Title: GAL3ST1 (Galactosylceramide sulfotransferase) in Homo sapiens [Q99999]

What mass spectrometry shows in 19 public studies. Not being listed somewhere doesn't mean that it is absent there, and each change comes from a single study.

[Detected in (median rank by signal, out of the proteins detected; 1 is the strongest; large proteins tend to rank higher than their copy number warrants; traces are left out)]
* lens capsule [#450 of 700 (2 studies, 340 to 570)]
* intestinal organoid monolayers (Homo sapiens with microbial community) [#1500 of 6300 (1 study)]
* RCC4 cells [#3000 of 6300 (1 study)]
* kidney [#3000 of 5400 (2 studies, 1600 to 4400)]
* colon organoids [#3600 of 6800 (1 study)]
* kidney tubulointerstitium [#3600 of 6800 (1 study)]
* A-498 cells [#4900 of 7400 (1 study)]
* A549 cells [#5700 of 9300 (3 studies, 3400 to 6200)]

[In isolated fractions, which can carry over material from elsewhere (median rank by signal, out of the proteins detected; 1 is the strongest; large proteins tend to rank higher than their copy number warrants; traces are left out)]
* kidney tubulointerstitium, extracellular matrix-enriched fraction [#410 of 1500 (1 study)]

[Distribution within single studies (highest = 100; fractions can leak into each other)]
* kidney cancer cell lines 100, endometrium cancer cell lines 24, soft tissue cancer cell lines 20, bone cancer cell lines 15, down to pleura cancer cell lines 12

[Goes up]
* DZNep vs vehicle, mock-infected, in human A549-ACE2 cells: quantified only in mock DZNep (n=4)
* day 17 of differentiation vs day 0, in human induced pluripotent stem cells differentiated into keratinocytes in culture: 2× (n=5)
* reconditioning with whole blood vs decellularized, in tissue-engineered human veins: 1.7× (n=15)

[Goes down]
* bleomycin (60 ug/mL, 72 h) vs DMSO control, in human A549 lung adenocarcinoma cells: 2× (n=5)
* influenza A virus infection (18 h) vs mock, in human A549 cells: quantified only in mock (n=3)
* hepatocellular carcinoma vs intrahepatic cholangiocarcinoma on normal liver, in fresh-frozen tumour tissue from patients with liver or bile duct cancers: 3.2× (n=6)
* IFN-γ (24 h) vs no IFN-γ, both with negative control siRNA, in human NCI-H1944 lung adenocarcinoma cells: 1.4× (n=3)
* IFN-γ (48 h) vs no IFN-γ, both with negative control siRNA, in human NCI-H1944 lung adenocarcinoma cells: 2.1× (n=3)
* IFN-γ (24 h) vs no IFN-γ, both with PTP4A1 siRNA, in human NCI-H1944 lung adenocarcinoma cells: 1.9× (n=3)
* IFN-γ (48 h) vs no IFN-γ, both with PTP4A1 siRNA, in human NCI-H1944 lung adenocarcinoma cells: 2.7× (n=3)